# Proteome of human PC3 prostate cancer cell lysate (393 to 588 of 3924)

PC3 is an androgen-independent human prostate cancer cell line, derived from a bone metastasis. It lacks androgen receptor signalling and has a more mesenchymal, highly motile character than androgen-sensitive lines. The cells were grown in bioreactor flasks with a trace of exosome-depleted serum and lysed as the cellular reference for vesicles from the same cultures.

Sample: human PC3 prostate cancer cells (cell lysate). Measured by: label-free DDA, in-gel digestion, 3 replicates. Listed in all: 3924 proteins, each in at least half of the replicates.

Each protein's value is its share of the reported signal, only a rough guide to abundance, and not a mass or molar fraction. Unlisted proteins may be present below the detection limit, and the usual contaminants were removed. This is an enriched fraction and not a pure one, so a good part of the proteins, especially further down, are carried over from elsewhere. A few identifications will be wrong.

gene,protein name,share (%),annotated in
TNPO1,Transportin-1,0.034,cytoplasm and nucleus
AP2A1,AP-2 complex subunit alpha-1,0.033,cell membrane and membrane
NAMPT,Nicotinamide phosphoribosyltransferase,0.033,nucleus and cytoplasm
RPL10A,Large ribosomal subunit protein uL1,0.033,cytoplasm
HADHB,"Trifunctional enzyme subunit beta, mitochondrial",0.033,mitochondrion and endoplasmic reticulum
EEA1,Early endosome antigen 1,0.033,cytoplasm and early endosome membrane
PSMD3,26S proteasome non-ATPase regulatory subunit 3,0.033,
RPL4,Large ribosomal subunit protein uL4,0.033,cytoplasm
CCT5,T-complex protein 1 subunit epsilon,0.033,cytoplasm and cytoskeleton
CAPN1,Calpain-1 catalytic subunit,0.033,cytoplasm and cell membrane
DHCR7,7-dehydrocholesterol reductase,0.033,endoplasmic reticulum
PNP,Purine nucleoside phosphorylase,0.033,cytoplasm
AGRN,Agrin,0.032,secreted and extracellular space
WDR75,WD repeat-containing protein 75,0.032,nucleus and nucleolus
SCARB2,Lysosome membrane protein 2,0.032,lysosome
AHSA1,Activator of 90 kDa heat shock protein ATPase homolog 1,0.032,cytoplasm and cytosol
SSRP1,FACT complex subunit SSRP1,0.032,nucleus and nucleolus
DYSF,Dysferlin,0.032,cell membrane and sarcolemma
SARS1,"Serine--tRNA ligase, cytoplasmic",0.032,cytoplasm and nucleus
LGALS3BP,Galectin-3-binding protein,0.031,secreted and extracellular space
UGDH,UDP-glucose 6-dehydrogenase,0.031,
PSMC2,26S proteasome regulatory subunit 7,0.031,cytoplasm
RPL15,Large ribosomal subunit protein eL15,0.031,cytoplasm
TBL3,Transducin beta-like protein 3,0.031,nucleus and nucleolus
TRPM4,Transient receptor potential cation channel subfamily M member 4,0.031,cell membrane and endoplasmic reticulum
LAMB1,Laminin subunit beta-1,0.031,secreted and extracellular space
PCNA,Proliferating cell nuclear antigen,0.031,nucleus
GSR,"Glutathione reductase, mitochondrial",0.031,mitochondrion and cytoplasm
GLO1,Lactoylglutathione lyase,0.031,
KRT19,"Keratin, type I cytoskeletal 19",0.031,
PFKM,"ATP-dependent 6-phosphofructokinase, muscle type",0.031,cytoplasm
SLC44A2,Choline transporter-like protein 2,0.03,cell membrane and mitochondrion
RPL5,Large ribosomal subunit protein uL18,0.03,cytoplasm and nucleus
IDE,Insulin-degrading enzyme,0.03,cytoplasm and cytosol
ACO1,Cytoplasmic aconitate hydratase,0.03,cytoplasm and cytosol
OLA1,Obg-like ATPase 1,0.03,cytoplasm and nucleus
SFPQ,"Splicing factor, proline- and glutamine-rich",0.03,nucleus and cytoplasm
SPAG9,C-Jun-amino-terminal kinase-interacting protein 4,0.03,cytoplasm and perinuclear region
PSMB2,Proteasome subunit beta type-2,0.03,cytoplasm and nucleus
ASNS,Asparagine synthetase [glutamine-hydrolyzing],0.03,
ARPC2,Actin-related protein 2/3 complex subunit 2,0.03,cytoplasm and cytoskeleton
RPL18,Large ribosomal subunit protein eL18,0.03,cytoplasm and cytosol
CLPTM1,Putative lipid scramblase CLPTM1,0.03,membrane
SNRNP70,U1 small nuclear ribonucleoprotein 70 kDa,0.03,nucleus and nucleoplasm
PPA1,Inorganic pyrophosphatase,0.029,cytoplasm
APEX1,DNA repair nuclease/redox regulator APEX1,0.029,nucleus and nucleolus
ATP6V1A,V-type proton ATPase catalytic subunit A,0.029,cytoplasm and cytosol
PITRM1,"Presequence protease, mitochondrial",0.029,mitochondrion
PSMB1,Proteasome subunit beta type-1,0.029,cytoplasm and nucleus
ALDH9A1,4-trimethylaminobutyraldehyde dehydrogenase,0.029,cytoplasm and cytosol
FBL,rRNA 2'-O-methyltransferase fibrillarin,0.029,nucleus and nucleolus
SMCHD1,Structural maintenance of chromosomes flexible hinge domain-containing protein 1,0.029,chromosome
PDCD11,Protein RRP5 homolog,0.029,nucleus and nucleolus
ELAVL1,ELAV-like protein 1,0.029,cytoplasm and nucleus
RPS15A,Small ribosomal subunit protein uS8,0.029,cytoplasm and nucleus
DLD,"Dihydrolipoyl dehydrogenase, mitochondrial",0.029,mitochondrion and nucleus
NNT,"NAD(P) transhydrogenase, mitochondrial",0.029,mitochondrion
SLC1A5,Neutral amino acid transporter B(0),0.029,cell membrane and melanosome
UAP1,UDP-N-acetylhexosamine pyrophosphorylase,0.029,cytoplasm and cytosol
PSMD6,26S proteasome non-ATPase regulatory subunit 6,0.029,
PCBP2,Poly(rC)-binding protein 2,0.029,nucleus and cytoplasm
SERPINB6,Serpin B6,0.028,cytoplasm
PGM2,Phosphopentomutase,0.028,cytoplasm and cytosol
FUT8,"Alpha-(1,6)-fucosyltransferase",0.028,Golgi
OSBP,Oxysterol-binding protein 1,0.028,cytoplasm and cytosol
CBR1,Carbonyl reductase [NADPH] 1,0.028,cytoplasm
MBOAT7,Membrane-bound acylglycerophosphatidylinositol O-acyltransferase MBOAT7,0.028,endoplasmic reticulum
BZW1,eIF5-mimic protein 2,0.028,
OAT,"Ornithine aminotransferase, mitochondrial",0.028,mitochondrion
RBBP7,Histone-binding protein RBBP7,0.028,nucleus
ITGAV,Integrin alpha-V,0.028,cell membrane and cell junction
LNPEP,Leucyl-cystinyl aminopeptidase,0.028,cell membrane and secreted
NAP1L1,Nucleosome assembly protein 1-like 1,0.028,nucleus and melanosome
PSMD13,26S proteasome non-ATPase regulatory subunit 13,0.028,
NUMA1,Nuclear mitotic apparatus protein 1,0.027,nucleus and nucleoplasm
DDX3X,ATP-dependent RNA helicase DDX3X,0.027,cell membrane and nucleus
ITGA6,Integrin alpha-6,0.027,cell membrane
SQOR,"Sulfide:quinone oxidoreductase, mitochondrial",0.027,mitochondrion
TWF2,Twinfilin-2,0.027,cytoplasm and cytoskeleton
CYC1,"Cytochrome c1, heme protein, mitochondrial",0.027,mitochondrion
ABCB7,"Iron-sulfur clusters transporter ABCB7, mitochondrial",0.027,mitochondrion
HEATR1,HEAT repeat-containing protein 1,0.027,nucleus and nucleolus
CTSD,Cathepsin D,0.027,lysosome and melanosome
PSMB5,Proteasome subunit beta type-5,0.027,cytoplasm and nucleus
HNRNPA3,Heterogeneous nuclear ribonucleoprotein A3,0.027,nucleus
RDX,Radixin,0.027,cell membrane and cytoplasm
XPO7,Exportin-7,0.027,cytoplasm and nucleus
RAC1,Ras-related C3 botulinum toxin substrate 1,0.026,cell membrane and melanosome
PCYOX1,Prenylcysteine oxidase 1,0.026,lysosome
TMED10,Transmembrane emp24 domain-containing protein 10,0.026,endoplasmic reticulum and Golgi
NUP205,Nuclear pore complex protein Nup205,0.026,nucleus and nuclear pore complex
PRMT5,Protein arginine N-methyltransferase 5,0.026,cytoplasm and nucleus
GYG1,Glycogenin-1,0.026,cytoplasm and nucleus
PPP1CA,Serine/threonine-protein phosphatase PP1-alpha catalytic subunit,0.026,cytoplasm and nucleus
PNPT1,"Polyribonucleotide nucleotidyltransferase 1, mitochondrial",0.026,cytoplasm and mitochondrion
TMED9,Transmembrane emp24 domain-containing protein 9,0.026,endoplasmic reticulum and Golgi
NPM1,Nucleophosmin,0.026,nucleus and nucleolus
USP7,Ubiquitin carboxyl-terminal hydrolase 7,0.026,nucleus and cytoplasm
HLA-A,"HLA class I histocompatibility antigen, A alpha chain",0.026,cell membrane and endoplasmic reticulum
EPHX1,Epoxide hydrolase 1,0.026,microsome membrane and endoplasmic reticulum
PREP,Prolyl endopeptidase,0.026,cytoplasm
ACOT7,Cytosolic acyl coenzyme A thioester hydrolase,0.026,cytoplasm and cytosol
HPRT1,Hypoxanthine-guanine phosphoribosyltransferase,0.026,cytoplasm
EPHA2,Ephrin type-A receptor 2,0.026,cell membrane and cell projection
PTDSS1,Phosphatidylserine synthase 1,0.026,endoplasmic reticulum
PAFAH1B1,Platelet-activating factor acetylhydrolase IB subunit beta,0.026,cytoplasm and cytoskeleton
ACTR1A,Alpha-centractin,0.025,cytoplasm and cytoskeleton
LARP1,La-related protein 1,0.025,cytoplasm and cytoplasmic granule
PRDX3,"Thioredoxin-dependent peroxide reductase, mitochondrial",0.025,mitochondrion and cytoplasm
SOD1,Superoxide dismutase [Cu-Zn],0.025,cytoplasm and nucleus
ARPC1B,Actin-related protein 2/3 complex subunit 1B,0.025,cytoplasm and cytoskeleton
PSMA5,Proteasome subunit alpha type-5,0.025,cytoplasm and nucleus
RNPEP,Aminopeptidase B,0.025,secreted
GMPS,GMP synthase [glutamine-hydrolyzing],0.025,cytoplasm and cytosol
ACTR3,Actin-related protein 3,0.025,cytoplasm and cytoskeleton
SMC2,Structural maintenance of chromosomes protein 2,0.025,nucleus and cytoplasm
ALCAM,CD166 antigen,0.025,cell membrane and cell projection
STT3B,Dolichyl-diphosphooligosaccharide--protein glycosyltransferase subunit STT3B,0.025,endoplasmic reticulum
EIF4A3,Eukaryotic initiation factor 4A-III,0.025,nucleus and cytoplasm
OGA,Protein O-GlcNAcase,0.025,nucleus and cytoplasm
ADK,Adenosine kinase,0.025,nucleus and cytoplasm
H2BC20P,Putative histone H2B type 2-C,0.025,nucleus and chromosome
FADS2,Acyl-CoA 6-desaturase,0.024,endoplasmic reticulum
NUP155,Nuclear pore complex protein Nup155,0.024,nucleus and nuclear pore complex
SORD,Sorbitol dehydrogenase,0.024,mitochondrion and cell projection
HNRNPR,Heterogeneous nuclear ribonucleoprotein R,0.024,nucleus and microsome
CYB5R3,NADH-cytochrome b5 reductase 3,0.024,endoplasmic reticulum and mitochondrion
ADH5,Alcohol dehydrogenase class-3,0.024,cytoplasm
TUBB4B,Tubulin beta-4B chain,0.024,cytoplasm and cytoskeleton
DDX21,Nucleolar RNA helicase 2,0.024,nucleus and nucleolus
IDH2,"Isocitrate dehydrogenase [NADP], mitochondrial",0.024,mitochondrion
IDH1,Isocitrate dehydrogenase [NADP] cytoplasmic,0.024,cytoplasm and cytosol
RUVBL2,RuvB-like 2,0.023,nucleus and nucleoplasm
NAA15,"N-alpha-acetyltransferase 15, NatA auxiliary subunit",0.023,cytoplasm and nucleus
TRIP11,Thyroid receptor-interacting protein 11,0.023,Golgi and cytoplasm
PSMA2,Proteasome subunit alpha type-2,0.023,cytoplasm and nucleus
RPS25,Small ribosomal subunit protein eS25,0.023,cytoplasm
BLVRA,Biliverdin reductase A,0.023,cytoplasm and cytosol
UBE2V1,Ubiquitin-conjugating enzyme E2 variant 1,0.023,nucleus
UGP2,UTP--glucose-1-phosphate uridylyltransferase,0.023,cytoplasm
GOLGA4,Golgin subfamily A member 4,0.023,cytoplasm and Golgi
PSMC1,26S proteasome regulatory subunit 4,0.023,cytoplasm and nucleus
GLS,"Glutaminase kidney isoform, mitochondrial",0.023,mitochondrion and cytoplasm
ACAT1,"Acetyl-CoA acetyltransferase, mitochondrial",0.023,mitochondrion
DLAT,"Dihydrolipoyllysine-residue acetyltransferase component of pyruvate dehydrogenase complex, mitochondrial",0.022,mitochondrion
XPNPEP1,Xaa-Pro aminopeptidase 1,0.022,cytoplasm and cytosol
SCAMP3,Secretory carrier-associated membrane protein 3,0.022,membrane
PFAS,Phosphoribosylformylglycinamidine synthase,0.022,cytoplasm
CSDE1,Cold shock domain-containing protein E1,0.022,cytoplasm and stress granule
NCSTN,Nicastrin,0.022,membrane and cytoplasmic vesicle membrane
AP1G1,AP-1 complex subunit gamma-1,0.022,Golgi and cytoplasmic vesicle
PLOD3,Multifunctional procollagen lysine hydroxylase and glycosyltransferase LH3,0.022,rough endoplasmic reticulum and endoplasmic reticulum
MYBBP1A,Myb-binding protein 1A,0.022,cytoplasm and nucleus
NIBAN2,Protein Niban 2,0.022,cytoplasm and cytosol
CD44,CD44 antigen,0.022,cell membrane and cell projection
SMC3,Structural maintenance of chromosomes protein 3,0.022,nucleus and chromosome
STRAP,Serine-threonine kinase receptor-associated protein,0.022,cytoplasm and nucleus
GSTO1,Glutathione S-transferase omega-1,0.022,cytoplasm and cytosol
RANBP2,E3 SUMO-protein ligase RanBP2,0.022,nucleus and nuclear pore complex
RAP1B,Ras-related protein Rap-1b,0.022,cell membrane and cytoplasm
JUP,Junction plakoglobin,0.022,cell junction and adherens junction
NSF,Vesicle-fusing ATPase,0.022,cytoplasm
CAPZA1,F-actin-capping protein subunit alpha-1,0.022,cytoplasm and cytoskeleton
VDAC3,Non-selective voltage-gated ion channel VDAC3,0.022,mitochondrion and membrane
RAB11B,Ras-related protein Rab-11B,0.021,recycling endosome membrane and cytoplasmic vesicle
NUDC,Nuclear migration protein nudC,0.021,cytoplasm and cytoskeleton
SAR1A,Small COPII coat GTPase SAR1A,0.021,endoplasmic reticulum and Golgi
RPL27,Large ribosomal subunit protein eL27,0.021,cytoplasm and cytosol
BSG,Basigin,0.021,melanosome and cell membrane
EIF3I,Eukaryotic translation initiation factor 3 subunit I,0.021,cytoplasm
GDI1,Rab GDP dissociation inhibitor alpha,0.021,cytoplasm and Golgi
CDS2,Phosphatidate cytidylyltransferase 2,0.021,endoplasmic reticulum
ATP13A1,Endoplasmic reticulum transmembrane helix translocase,0.021,endoplasmic reticulum
NACA,"Nascent polypeptide-associated complex subunit alpha, muscle-specific form",0.021,cytoplasm and nucleus
DDX5,Probable ATP-dependent RNA helicase DDX5,0.021,nucleus and nucleolus
EHD1,EH domain-containing protein 1,0.021,recycling endosome membrane and early endosome membrane
GNS,N-acetylglucosamine-6-sulfatase,0.021,lysosome
SACM1L,Phosphatidylinositol-3-phosphatase SAC1,0.021,endoplasmic reticulum and Golgi
CLPTM1L,Lipid scramblase CLPTM1L,0.021,endoplasmic reticulum
CNOT1,CCR4-NOT transcription complex subunit 1,0.021,cytoplasm and p-body
LAMP2,Lysosome-associated membrane glycoprotein 2,0.021,lysosome and endosome membrane
TRIM28,Transcription intermediary factor 1-beta,0.021,nucleus
PSMA4,Proteasome subunit alpha type-4,0.02,cytoplasm and nucleus
DECR1,"2,4-dienoyl-CoA reductase [(3E)-enoyl-CoA-producing], mitochondrial",0.02,mitochondrion
DIP2B,Disco-interacting protein 2 homolog B,0.02,cell projection and dendrite
PRDX5,"Peroxiredoxin-5, mitochondrial",0.02,mitochondrion and cytoplasm
LMNB1,Lamin-B1,0.02,nucleus
ATL3,Atlastin-3,0.02,endoplasmic reticulum
HNRNPL,Heterogeneous nuclear ribonucleoprotein L,0.02,nucleus and nucleoplasm
CUL4B,Cullin-4B,0.02,cytoplasm and nucleus
USP14,Ubiquitin carboxyl-terminal hydrolase 14,0.02,cytoplasm and cell membrane
RSL1D1,Ribosomal L1 domain-containing protein 1,0.02,nucleus and nucleolus
SEL1L,Protein sel-1 homolog 1,0.02,endoplasmic reticulum
EGFR,Epidermal growth factor receptor,0.019,cell membrane and endoplasmic reticulum
SUCLG1,"Succinate--CoA ligase [ADP/GDP-forming] subunit alpha, mitochondrial",0.019,mitochondrion
POTEI,POTE ankyrin domain family member I,0.019,